== Whole-cell proteome of human U2OS osteosarcoma cells (rows 1–362 of 7970) ==

Wild-type U2OS cells, a human osteosarcoma line, were grown in DMEM with fetal bovine serum, lysed in urea and profiled by whole-cell TMT proteomics. These cells are the parental line for CRISPR knockouts of Golgi trafficking adaptors such as the FAM114A proteins, which bind the cytoplasmic tails of Golgi-resident enzymes.

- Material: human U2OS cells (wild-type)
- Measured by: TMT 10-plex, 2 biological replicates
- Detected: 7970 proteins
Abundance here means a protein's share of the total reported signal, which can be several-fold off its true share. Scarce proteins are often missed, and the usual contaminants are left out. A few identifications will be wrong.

- PLEC, Plectin [Q15149]: 0.77%
- AHNAK, Neuroblast differentiation-associated protein AHNAK [Q09666]: 0.68%
- ACTB, Actin, cytoplasmic 1 [P60709]: 0.67%
- HSPD1, 60 kDa heat shock protein, mitochondrial [P10809]: 0.62%
- HSP90AB1, Heat shock protein HSP 90-beta [P08238]: 0.53%
- VIM, Vimentin [P08670]: 0.51%
- MYH9, Myosin-9 [P35579]: 0.44%
- HSPA8, Heat shock cognate 71 kDa protein [P11142]: 0.42%
- PKM, Pyruvate kinase PKM [P14618]: 0.42%
- EEF2, Elongation factor 2 [P13639]: 0.4%
- ANXA2/ANXA2P2, Annexin A2 [P07355]: 0.4%
- GAPDH, Glyceraldehyde-3-phosphate dehydrogenase [P04406]: 0.36%
- EEF1A1/EEF1A1P5, Elongation factor 1-alpha 1 [P68104]: 0.34%
- TUBA1B, Tubulin alpha-1B chain [P68363]: 0.34%
- ENO1, Alpha-enolase [P06733]: 0.34%
- TUBB4B, Tubulin beta-4B chain [P68371]: 0.31%
- FLNA, Filamin-A [P21333]: 0.31%
- LRPPRC, Leucine-rich PPR motif-containing protein, mitochondrial [P42704]: 0.29%
- HSP90B1, Endoplasmin [P14625]: 0.27%
- HSPA5, Endoplasmic reticulum chaperone BiP [P11021]: 0.27%
- TLN1, Talin-1 [Q9Y490]: 0.26%
- VCP, Transitional endoplasmic reticulum ATPase [P55072]: 0.26%
- SPTAN1, Spectrin alpha chain, non-erythrocytic 1 [Q13813]: 0.25%
- FLNB, Filamin-B [O75369]: 0.24%
- H2BC4/H2BC12L/H2BC12/…, Histone H2B type 1-C/E/F/G/I [P62807]: 0.24%
- CLTC, Clathrin heavy chain 1 [Q00610]: 0.23%
- PDIA3, Protein disulfide-isomerase A3 [P30101]: 0.23%
- NCL, Nucleolin [P19338]: 0.23%
- P4HB, Protein disulfide-isomerase [P07237]: 0.23%
- NPM1, Nucleophosmin [P06748]: 0.23%
- PRKDC, DNA-dependent protein kinase catalytic subunit [P78527]: 0.23%
- DYNC1H1, Cytoplasmic dynein 1 heavy chain 1 [Q14204]: 0.22%
- FASN, Fatty acid synthase [P49327]: 0.22%
- SPTBN1, Spectrin beta chain, non-erythrocytic 1 [Q01082]: 0.21%
- HNRNPA1/HNRNPA1L2, Heterogeneous nuclear ribonucleoprotein A1 [P09651]: 0.2%
- HSP90AA1, Heat shock protein HSP 90-alpha [P07900]: 0.2%
- FLNC, Filamin-C [Q14315]: 0.19%
- PPIA, Peptidyl-prolyl cis-trans isomerase A [P62937]: 0.19%
- HNRNPU, Heterogeneous nuclear ribonucleoprotein U [Q00839]: 0.19%
- ACTN4, Alpha-actinin-4 [O43707]: 0.18%
- SNRNP200, U5 small nuclear ribonucleoprotein 200 kDa helicase [O75643]: 0.18%
- PRDX1, Peroxiredoxin-1 [Q06830]: 0.17%
- HNRNPD, Heterogeneous nuclear ribonucleoprotein D0 [Q14103]: 0.17%
- NUMA1, Nuclear mitotic apparatus protein 1 [Q14980]: 0.17%
- RANBP2, E3 SUMO-protein ligase RanBP2 [P49792]: 0.17%
- HSPA4, Heat shock 70 kDa protein 4 [P34932]: 0.17%
- CALR, Calreticulin [P27797]: 0.17%
- HNRNPM, Heterogeneous nuclear ribonucleoprotein M [P52272]: 0.17%
- EPRS1, Bifunctional glutamate/proline--tRNA ligase [P07814]: 0.17%
- ATP5F1B, ATP synthase F(1) complex subunit beta, mitochondrial [P06576]: 0.17%
- STIP1, Stress-induced-phosphoprotein 1 [P31948]: 0.17%
- XRCC6, X-ray repair cross-complementing protein 6 [P12956]: 0.16%
- HSPA9, Stress-70 protein, mitochondrial [P38646]: 0.16%
- LDHB, L-lactate dehydrogenase B chain [P07195]: 0.16%
- PGK1, Phosphoglycerate kinase 1 [P00558]: 0.16%
- HNRNPA2B1, Heterogeneous nuclear ribonucleoproteins A2/B1 [P22626]: 0.16%
- MSN, Moesin [P26038]: 0.16%
- CCT5, T-complex protein 1 subunit epsilon [P48643]: 0.16%
- DDX5, Probable ATP-dependent RNA helicase DDX5 [P17844]: 0.15%
- CCT8, T-complex protein 1 subunit theta [P50990]: 0.15%
- PPIB, Peptidyl-prolyl cis-trans isomerase B [P23284]: 0.15%
- SSB, Lupus La protein [P05455]: 0.14%
- XRCC5, X-ray repair cross-complementing protein 5 [P13010]: 0.14%
- LMNA, Prelamin-A/C [P02545]: 0.14%
- PRPF8, Pre-mRNA-processing-splicing factor 8 [Q6P2Q9]: 0.14%
- HNRNPL, Heterogeneous nuclear ribonucleoprotein L [P14866]: 0.13%
- HNRNPK, Heterogeneous nuclear ribonucleoprotein K [P61978]: 0.13%
- NASP, Nuclear autoantigenic sperm protein [P49321]: 0.13%
- DHX9, ATP-dependent RNA helicase A [Q08211]: 0.13%
- NES, Nestin [P48681]: 0.13%
- HSPA1B/HSPA1A, Heat shock 70 kDa protein 1B [P0DMV9]: 0.13%
- UBA1, Ubiquitin-like modifier-activating enzyme 1 [P22314]: 0.13%
- LDHA, L-lactate dehydrogenase A chain [P00338]: 0.13%
- LMNB1, Lamin-B1 [P20700]: 0.13%
- CCT2, T-complex protein 1 subunit beta [P78371]: 0.13%
- HSPH1, Heat shock protein 105 kDa [Q92598]: 0.13%
- TPR, Nucleoprotein TPR [P12270]: 0.13%
- VDAC1, Non-selective voltage-gated ion channel VDAC1 [P21796]: 0.12%
- ANXA1, Annexin A1 [P04083]: 0.12%
- GCN1, Stalled ribosome sensor GCN1 [Q92616]: 0.12%
- HADHA, Trifunctional enzyme subunit alpha, mitochondrial [P40939]: 0.12%
- MDH2, Malate dehydrogenase, mitochondrial [P40926]: 0.12%
- ATP5F1A, ATP synthase F(1) complex subunit alpha, mitochondrial [P25705]: 0.12%
- CCT3, T-complex protein 1 subunit gamma [P49368]: 0.12%
- CANX, Calnexin [P27824]: 0.12%
- PABPC1, Polyadenylate-binding protein 1 [P11940]: 0.12%
- RPL4, Large ribosomal subunit protein uL4 [P36578]: 0.12%
- CCT6A, T-complex protein 1 subunit zeta [P40227]: 0.12%
- CSE1L, Exportin-2 [P55060]: 0.12%
- NONO, Non-POU domain-containing octamer-binding protein [Q15233]: 0.12%
- SFPQ, Splicing factor, proline- and glutamine-rich [P23246]: 0.12%
- YWHAE, 14-3-3 protein epsilon [P62258]: 0.11%
- GDI2, Rab GDP dissociation inhibitor beta [P50395]: 0.11%
- SERPINH1, Serpin H1 [P50454]: 0.11%
- TCP1, T-complex protein 1 subunit alpha [P17987]: 0.11%
- IQGAP1, Ras GTPase-activating-like protein IQGAP1 [P46940]: 0.11%
- EIF4G1, Eukaryotic translation initiation factor 4 gamma 1 [Q04637]: 0.11%
- ACTN1, Alpha-actinin-1 [P12814]: 0.11%
- TPI1, Triosephosphate isomerase [P60174]: 0.11%
- SF3B1, Splicing factor 3B subunit 1 [O75533]: 0.11%
- HNRNPH1, Heterogeneous nuclear ribonucleoprotein H [P31943]: 0.11%
- CFL1, Cofilin-1 [P23528]: 0.11%
- TARS1, Threonine--tRNA ligase 1, cytoplasmic [P26639]: 0.11%
- PDIA4, Protein disulfide-isomerase A4 [P13667]: 0.11%
- KTN1, Kinectin [Q86UP2]: 0.11%
- VDAC2, Non-selective voltage-gated ion channel VDAC2 [P45880]: 0.11%
- CCT7, T-complex protein 1 subunit eta [Q99832]: 0.11%
- DST, Dystonin [Q03001]: 0.11%
- TAGLN2, Transgelin-2 [P37802]: 0.11%
- EIF3A, Eukaryotic translation initiation factor 3 subunit A [Q14152]: 0.1%
- KPNB1, Importin subunit beta-1 [Q14974]: 0.1%
- IMPDH2, Inosine-5'-monophosphate dehydrogenase 2 [P12268]: 0.1%
- SYNCRIP, Heterogeneous nuclear ribonucleoprotein Q [O60506]: 0.1%
- GSTP1, Glutathione S-transferase P [P09211]: 0.1%
- ILF3, Interleukin enhancer-binding factor 3 [Q12906]: 0.1%
- EEF1D, Elongation factor 1-delta [P29692]: 0.1%
- HNRNPR, Heterogeneous nuclear ribonucleoprotein R [O43390]: 0.1%
- VCL, Vinculin [P18206]: 0.1%
- G6PD, Glucose-6-phosphate 1-dehydrogenase [P11413]: 0.1%
- EIF4A1, Eukaryotic initiation factor 4A-I [P60842]: 0.1%
- PA2G4, Proliferation-associated protein 2G4 [Q9UQ80]: 0.1%
- TUBB, Tubulin beta chain [P07437]: 0.1%
- TUFM, Elongation factor Tu, mitochondrial [P49411]: 0.099%
- HNRNPA3, Heterogeneous nuclear ribonucleoprotein A3 [P51991]: 0.098%
- FKBP4, Peptidyl-prolyl cis-trans isomerase FKBP4 [Q02790]: 0.098%
- SMC2, Structural maintenance of chromosomes protein 2 [O95347]: 0.098%
- HYOU1, Hypoxia up-regulated protein 1 [Q9Y4L1]: 0.098%
- MTHFD1, C-1-tetrahydrofolate synthase, cytoplasmic [P11586]: 0.097%
- KRT8, Keratin, type II cytoskeletal 8 [P05787]: 0.097%
- DDX3X/DDX3Y, ATP-dependent RNA helicase DDX3X [O00571]: 0.097%
- DDX1, ATP-dependent RNA helicase DDX1 [Q92499]: 0.096%
- HNRNPF, Heterogeneous nuclear ribonucleoprotein F [P52597]: 0.096%
- ACTA1/ACTC1/ACTG2/…, Actin, alpha skeletal muscle [P68133]: 0.095%
- RACK1, Small ribosomal subunit protein RACK1 [P63244]: 0.095%
- GART, Trifunctional purine biosynthetic protein adenosine-3 [P22102]: 0.095%
- YWHAZ, 14-3-3 protein zeta/delta [P63104]: 0.095%
- MATR3, Matrin-3 [P43243]: 0.095%
- GOT2, Aspartate aminotransferase, mitochondrial [P00505]: 0.095%
- PPA1, Inorganic pyrophosphatase [Q15181]: 0.093%
- CCT4, T-complex protein 1 subunit delta [P50991]: 0.093%
- GANAB, Neutral alpha-glucosidase AB [Q14697]: 0.092%
- GPI, Glucose-6-phosphate isomerase [P06744]: 0.092%
- PARP1, Poly [ADP-ribose] polymerase 1 [P09874]: 0.091%
- MACF1, Microtubule-actin cross-linking factor 1, isoforms 1/2/3/4/5 [Q9UPN3]: 0.091%
- TKT, Transketolase [P29401]: 0.09%
- NME2, Nucleoside diphosphate kinase B [P22392]: 0.089%
- MAP4, Microtubule-associated protein 4 [P27816]: 0.089%
- SF3B3, Splicing factor 3B subunit 3 [Q15393]: 0.089%
- PRDX6, Peroxiredoxin-6 [P30041]: 0.088%
- TOP2A, DNA topoisomerase 2-alpha [P11388]: 0.088%
- ACLY, ATP-citrate synthase [P53396]: 0.087%
- IARS1, Isoleucine--tRNA ligase, cytoplasmic [P41252]: 0.087%
- EEF1G, Elongation factor 1-gamma [P26641]: 0.086%
- SMC1A, Structural maintenance of chromosomes protein 1A [Q14683]: 0.086%
- UGGT1, UDP-glucose:glycoprotein glucosyltransferase 1 [Q9NYU2]: 0.086%
- ACO2, Aconitate hydratase, mitochondrial [Q99798]: 0.086%
- EIF3B, Eukaryotic translation initiation factor 3 subunit B [P55884]: 0.085%
- SF3A1, Splicing factor 3A subunit 1 [Q15459]: 0.085%
- SF3B2, Splicing factor 3B subunit 2 [Q13435]: 0.085%
- DDX21, Nucleolar RNA helicase 2 [Q9NR30]: 0.084%
- H4C1, Histone H4 [P62805]: 0.084%
- HSPE1, 10 kDa heat shock protein, mitochondrial [P61604]: 0.084%
- PFN1, Profilin-1 [P07737]: 0.084%
- EFTUD2, 116 kDa U5 small nuclear ribonucleoprotein component [Q15029]: 0.084%
- PSMD2, 26S proteasome non-ATPase regulatory subunit 2 [Q13200]: 0.084%
- XPO1, Exportin-1 [O14980]: 0.084%
- TFRC, Transferrin receptor protein 1 [P02786]: 0.083%
- CALM3/CALM2/CALM1, Calmodulin-3 [P0DP25]: 0.082%
- IPO5, Importin-5 [O00410]: 0.081%
- ALDH18A1, Delta-1-pyrroline-5-carboxylate synthase [P54886]: 0.08%
- HEATR1, HEAT repeat-containing protein 1 [Q9H583]: 0.08%
- SRSF1, Serine/arginine-rich splicing factor 1 [Q07955]: 0.08%
- LMNB2, Lamin-B2 [Q03252]: 0.079%
- PGAM1, Phosphoglycerate mutase 1 [P18669]: 0.079%
- DHX15, ATP-dependent RNA helicase DHX15 [O43143]: 0.079%
- RPSA, Small ribosomal subunit protein uS2 [P08865]: 0.079%
- PDIA6, Protein disulfide-isomerase A6 [Q15084]: 0.078%
- ATP1A1, Sodium/potassium-transporting ATPase subunit alpha-1 [P05023]: 0.078%
- SMC3, Structural maintenance of chromosomes protein 3 [Q9UQE7]: 0.078%
- CKAP5, Cytoskeleton-associated protein 5 [Q14008]: 0.077%
- PTBP1, Polypyrimidine tract-binding protein 1 [P26599]: 0.077%
- SND1, Staphylococcal nuclease domain-containing protein 1 [Q7KZF4]: 0.077%
- ATIC, Bifunctional purine biosynthesis protein ATIC [P31939]: 0.077%
- RPL5, Large ribosomal subunit protein uL18 [P46777]: 0.077%
- CENPF, Centromere protein F [P49454]: 0.076%
- RARS1, Arginine--tRNA ligase, cytoplasmic [P54136]: 0.076%
- MCM3, DNA replication licensing factor MCM3 [P25205]: 0.076%
- EIF5B, Eukaryotic translation initiation factor 5B [O60841]: 0.075%
- PNPT1, Polyribonucleotide nucleotidyltransferase 1, mitochondrial [Q8TCS8]: 0.075%
- FH, Fumarate hydratase, mitochondrial [P07954]: 0.075%
- UBR4, E3 ubiquitin-protein ligase UBR4 [Q5T4S7]: 0.074%
- GOLGB1, Golgin subfamily B member 1 [Q14789]: 0.074%
- CHD4, Chromodomain-helicase-DNA-binding protein 4 [Q14839]: 0.074%
- RPS3, Small ribosomal subunit protein uS3 [P23396]: 0.074%
- HNRNPDL, Heterogeneous nuclear ribonucleoprotein D-like [O14979]: 0.074%
- TPM1, Tropomyosin alpha-1 chain [P09493]: 0.074%
- CALU, Calumenin [O43852]: 0.074%
- RPLP0/RPLP0P6, Large ribosomal subunit protein uL10 [P05388]: 0.074%
- RPS2, Small ribosomal subunit protein uS5 [P15880]: 0.074%
- SMCHD1, Structural maintenance of chromosomes flexible hinge domain-containing protein 1 [A6NHR9]: 0.073%
- DDB1, DNA damage-binding protein 1 [Q16531]: 0.073%
- USP7, Ubiquitin carboxyl-terminal hydrolase 7 [Q93009]: 0.073%
- GARS1, Glycine--tRNA ligase [P41250]: 0.073%
- HDLBP, Vigilin [Q00341]: 0.073%
- SMC4, Structural maintenance of chromosomes protein 4 [Q9NTJ3]: 0.073%
- PSAP, Prosaposin [P07602]: 0.072%
- IGF2R, Cation-independent mannose-6-phosphate receptor [P11717]: 0.072%
- H2AC20/H2AC18/H2AC14/…, Histone H2A type 2-C [Q16777]: 0.072%
- PSMC3, 26S proteasome regulatory subunit 6A [P17980]: 0.072%
- HSPB1, Heat shock protein beta-1 [P04792]: 0.072%
- HUWE1, E3 ubiquitin-protein ligase HUWE1 [Q7Z6Z7]: 0.072%
- SON, Protein SON [P18583]: 0.072%
- EZR, Ezrin [P15311]: 0.071%
- HMGB1/HMGB1P1, High mobility group protein B1 [P09429]: 0.071%
- ITGB1, Integrin beta-1 [P05556]: 0.07%
- MYH10, Myosin-10 [P35580]: 0.07%
- CAD, Multifunctional protein CAD [P27708]: 0.07%
- C1QBP, Complement component 1 Q subcomponent-binding protein, mitochondrial [Q07021]: 0.07%
- RPLP2, Large ribosomal subunit protein P2 [P05387]: 0.07%
- LARS1, Leucine--tRNA ligase, cytoplasmic [Q9P2J5]: 0.07%
- RPN1, Dolichyl-diphosphooligosaccharide--protein glycosyltransferase subunit 1 [P04843]: 0.07%
- FUS, RNA-binding protein FUS [P35637]: 0.07%
- VAPA, Vesicle-associated membrane protein-associated protein A [Q9P0L0]: 0.07%
- FUBP1, Far upstream element-binding protein 1 [Q96AE4]: 0.069%
- GLS, Glutaminase kidney isoform, mitochondrial [O94925]: 0.069%
- CLIC1, Chloride intracellular channel protein 1 [O00299]: 0.069%
- PAICS, Bifunctional phosphoribosylaminoimidazole carboxylase/phosphoribosylaminoimidazole succinocarboxamide synthetase [P22234]: 0.069%
- RPS4X, Small ribosomal subunit protein eS4, X isoform [P62701]: 0.068%
- PUF60, Poly(U)-binding-splicing factor PUF60 [Q9UHX1]: 0.068%
- VARS1, Valine--tRNA ligase [P26640]: 0.068%
- RPL3, Large ribosomal subunit protein uL3 [P39023]: 0.067%
- RPS12, Small ribosomal subunit protein eS12 [P25398]: 0.067%
- TRAP1, Heat shock protein 75 kDa, mitochondrial [Q12931]: 0.067%
- YARS1, Tyrosine--tRNA ligase, cytoplasmic [P54577]: 0.067%
- MTREX, Exosome RNA helicase MTR4 [P42285]: 0.067%
- ALDOA, Fructose-bisphosphate aldolase A [P04075]: 0.066%
- EEF1B2, Elongation factor 1-beta [P24534]: 0.066%
- IPO7, Importin-7 [O95373]: 0.066%
- TNPO1, Transportin-1 [Q92973]: 0.066%
- RCN1, Reticulocalbin-1 [Q15293]: 0.065%
- ANXA5, Annexin A5 [P08758]: 0.065%
- RPS3A, Small ribosomal subunit protein eS1 [P61247]: 0.065%
- SLC25A6, ADP/ATP translocase 3 [P12236]: 0.065%
- DDX39B, Spliceosome RNA helicase DDX39B [Q13838]: 0.065%
- EPB41L2, Band 4.1-like protein 2 [O43491]: 0.065%
- HNRNPAB, Heterogeneous nuclear ribonucleoprotein A/B [Q99729]: 0.065%
- AP2B1, AP-2 complex subunit beta [P63010]: 0.065%
- PSMC5, 26S proteasome regulatory subunit 8 [P62195]: 0.064%
- MAP1B, Microtubule-associated protein 1B [P46821]: 0.064%
- MYO1C, Unconventional myosin-Ic [O00159]: 0.064%
- SUB1, Activated RNA polymerase II transcriptional coactivator p15 [P53999]: 0.064%
- PSMD1, 26S proteasome non-ATPase regulatory subunit 1 [Q99460]: 0.064%
- RANGAP1, Ran GTPase-activating protein 1 [P46060]: 0.064%
- MSH6, DNA mismatch repair protein Msh6 [P52701]: 0.064%
- RAN, GTP-binding nuclear protein Ran [P62826]: 0.063%
- MCM4, DNA replication licensing factor MCM4 [P33991]: 0.063%
- NUP205, Nuclear pore complex protein Nup205 [Q92621]: 0.063%
- CACYBP, Calcyclin-binding protein [Q9HB71]: 0.063%
- G3BP1, Ras GTPase-activating protein-binding protein 1 [Q13283]: 0.063%
- LGALS1, Galectin-1 [P09382]: 0.062%
- ALCAM, CD166 antigen [Q13740]: 0.062%
- NOMO2/NOMO3, BOS complex subunit NOMO2 [Q5JPE7]: 0.062%
- TJP1, Tight junction protein 1 [Q07157]: 0.062%
- PDCD6IP, Programmed cell death 6-interacting protein [Q8WUM4]: 0.062%
- PRPF40A, Pre-mRNA-processing factor 40 homolog A [O75400]: 0.062%
- SHMT2, Serine hydroxymethyltransferase, mitochondrial [P34897]: 0.061%
- ATP2A2, Sarcoplasmic/endoplasmic reticulum calcium ATPase 2 [P16615]: 0.061%
- KARS1, Lysine--tRNA ligase [Q15046]: 0.061%
- AHCY, Adenosylhomocysteinase [P23526]: 0.061%
- HNRNPC/HNRNPCL4/HNRNPCL1/…, Heterogeneous nuclear ribonucleoproteins C1/C2 [P07910]: 0.061%
- SF3A3, Splicing factor 3A subunit 3 [Q12874]: 0.06%
- DNAJA1, DnaJ homolog subfamily A member 1 [P31689]: 0.06%
- EIF5A/EIF5AL1, Eukaryotic translation initiation factor 5A-1 [P63241]: 0.06%
- PPP1CA, Serine/threonine-protein phosphatase PP1-alpha catalytic subunit [P62136]: 0.06%
- U2AF2, Splicing factor U2AF 65 kDa subunit [P26368]: 0.06%
- NUP160, Nuclear pore complex protein Nup160 [Q12769]: 0.06%
- MCM6, DNA replication licensing factor MCM6 [Q14566]: 0.059%
- POLR2A, DNA-directed RNA polymerase II subunit RPB1 [P24928]: 0.059%
- XPO5, Exportin-5 [Q9HAV4]: 0.059%
- NCAPD2, Condensin complex subunit 1 [Q15021]: 0.059%
- CTNNA1, Catenin alpha-1 [P35221]: 0.059%
- PRMT1, Protein arginine N-methyltransferase 1 [Q99873]: 0.059%
- GMPS, GMP synthase [glutamine-hydrolyzing] [P49915]: 0.059%
- ESYT1, Extended synaptotagmin-1 [Q9BSJ8]: 0.058%
- STRAP, Serine-threonine kinase receptor-associated protein [Q9Y3F4]: 0.058%
- HADHB, Trifunctional enzyme subunit beta, mitochondrial [P55084]: 0.058%
- PHB1, Prohibitin 1 [P35232]: 0.058%
- AARS1, Alanine--tRNA ligase, cytoplasmic [P49588]: 0.058%
- COPG1, Coatomer subunit gamma-1 [Q9Y678]: 0.058%
- PCBP2, Poly(rC)-binding protein 2 [Q15366]: 0.058%
- PPP2R1A, Serine/threonine-protein phosphatase 2A 65 kDa regulatory subunit A alpha isoform [P30153]: 0.057%
- COPB2, Coatomer subunit beta' [P35606]: 0.057%
- HCFC1, Host cell factor 1 [P51610]: 0.057%
- RPS17, Small ribosomal subunit protein eS17 [P08708]: 0.057%
- PSMC2, 26S proteasome regulatory subunit 7 [P35998]: 0.057%
- KPNA2, Importin subunit alpha-1 [P52292]: 0.057%
- NUP153, Nuclear pore complex protein Nup153 [P49790]: 0.057%
- KIF5B, Kinesin-1 heavy chain [P33176]: 0.057%
- RPS27A/UBA52/UBB/…, Ubiquitin-ribosomal protein eS31 fusion protein [P62979]: 0.057%
- EIF3M, Eukaryotic translation initiation factor 3 subunit M [Q7L2H7]: 0.057%
- ERP29, Endoplasmic reticulum resident protein 29 [P30040]: 0.057%
- SFN, 14-3-3 protein sigma [P31947]: 0.057%
- HNRNPUL1, Heterogeneous nuclear ribonucleoprotein U-like protein 1 [Q9BUJ2]: 0.056%
- MCM2, DNA replication licensing factor MCM2 [P49736]: 0.056%
- DDX46, Probable ATP-dependent RNA helicase DDX46 [Q7L014]: 0.056%
- COPB1, Coatomer subunit beta [P53618]: 0.056%
- CHORDC1, Cysteine and histidine-rich domain-containing protein 1 [Q9UHD1]: 0.056%
- LAP3, Cytosol aminopeptidase [P28838]: 0.056%
- SMARCA5, SWI/SNF-related matrix-associated actin-dependent regulator of chromatin subfamily A member 5 [O60264]: 0.055%
- MYL12A/MYL12B, Myosin regulatory light chain 12A [P19105]: 0.055%
- RUVBL1, RuvB-like 1 [Q9Y265]: 0.055%
- PSMC4, 26S proteasome regulatory subunit 6B [P43686]: 0.055%
- NUP155, Nuclear pore complex protein Nup155 [O75694]: 0.055%
- COL12A1, Collagen alpha-1(XII) chain [Q99715]: 0.055%
- ATP5PD, ATP synthase peripheral stalk subunit d, mitochondrial [O75947]: 0.055%
- MTHFD1L, Monofunctional C1-tetrahydrofolate synthase, mitochondrial [Q6UB35]: 0.055%
- UTRN, Utrophin [P46939]: 0.055%
- MSH2, DNA mismatch repair protein Msh2 [P43246]: 0.055%
- GPD2, Glycerol-3-phosphate dehydrogenase, mitochondrial [P43304]: 0.055%
- HK1, Hexokinase-1 [P19367]: 0.055%
- IMMT, MICOS complex subunit MIC60 [Q16891]: 0.055%
- AGPS, Alkyldihydroxyacetonephosphate synthase, peroxisomal [O00116]: 0.054%
- ASNS, Asparagine synthetase [glutamine-hydrolyzing] [P08243]: 0.054%
- RTCB, RNA-splicing ligase RtcB homolog [Q9Y3I0]: 0.054%
- NUP93, Nuclear pore complex protein Nup93 [Q8N1F7]: 0.054%
- ARF3/ARF1, ADP-ribosylation factor 3 [P61204]: 0.054%
- MDN1, Midasin [Q9NU22]: 0.054%
- TP53BP1, TP53-binding protein 1 [Q12888]: 0.054%
- UGP2, UTP--glucose-1-phosphate uridylyltransferase [Q16851]: 0.054%
- WDR1, WD repeat-containing protein 1 [O75083]: 0.054%
- KHSRP, Far upstream element-binding protein 2 [Q92945]: 0.054%
- ANXA6, Annexin A6 [P08133]: 0.054%
- SMARCC1, SWI/SNF complex subunit SMARCC1 [Q92922]: 0.054%
- CKAP4, Cytoskeleton-associated protein 4 [Q07065]: 0.054%
- CDC5L, Cell division cycle 5-like protein [Q99459]: 0.054%
- DLAT, Dihydrolipoyllysine-residue acetyltransferase component of pyruvate dehydrogenase complex, mitochondrial [P10515]: 0.053%
- CBX1, Chromobox protein homolog 1 [P83916]: 0.053%
- NUDC, Nuclear migration protein nudC [Q9Y266]: 0.053%
- CS, Citrate synthase, mitochondrial [O75390]: 0.053%
- TOMM70, Mitochondrial import receptor subunit TOM70 [O94826]: 0.053%
- CDK1, Cyclin-dependent kinase 1 [P06493]: 0.052%
- HDGF, Hepatoma-derived growth factor [P51858]: 0.052%
- ACAT1, Acetyl-CoA acetyltransferase, mitochondrial [P24752]: 0.052%
- DDX17, Probable ATP-dependent RNA helicase DDX17 [Q92841]: 0.052%
- PRPF19, Pre-mRNA-processing factor 19 [Q9UMS4]: 0.052%
- MCM7, DNA replication licensing factor MCM7 [P33993]: 0.052%
- CSDE1, Cold shock domain-containing protein E1 [O75534]: 0.052%
- SUPT6H, Transcription elongation factor SPT6 [Q7KZ85]: 0.052%
- MYL6, Myosin light polypeptide 6 [P60660]: 0.052%
- EIF4A3, Eukaryotic initiation factor 4A-III [P38919]: 0.052%
- NSUN2, RNA cytosine C(5)-methyltransferase NSUN2 [Q08J23]: 0.052%
- SLC3A2, Amino acid transporter heavy chain SLC3A2 [P08195]: 0.052%
- RPLP1, Large ribosomal subunit protein P1 [P05386]: 0.052%
- TXNDC5, Thioredoxin domain-containing protein 5 [Q8NBS9]: 0.051%
- ERO1A, ERO1-like protein alpha [Q96HE7]: 0.051%
- PSMC1, 26S proteasome regulatory subunit 4 [P62191]: 0.051%
- LRRC59, Leucine-rich repeat-containing protein 59 [Q96AG4]: 0.051%
- SERBP1, SERPINE1 mRNA-binding protein 1 [Q8NC51]: 0.051%
- COPA, Coatomer subunit alpha [P53621]: 0.051%
- ATAD2, ATPase family AAA domain-containing protein 2 [Q6PL18]: 0.051%
- CAND1, Cullin-associated NEDD8-dissociated protein 1 [Q86VP6]: 0.051%
- NDUFS1, NADH-ubiquinone oxidoreductase 75 kDa subunit, mitochondrial [P28331]: 0.051%

Large cytoskeletal and scaffolding proteins lead the ranking, including plectin, AHNAK, actin, vimentin, non-muscle myosin-9 and filamins, together with abundant chaperones (HSP60, HSP90, HSC70) and glycolytic enzymes. Vimentin and the filamins fit the mesenchymal origin of this bone tumour line.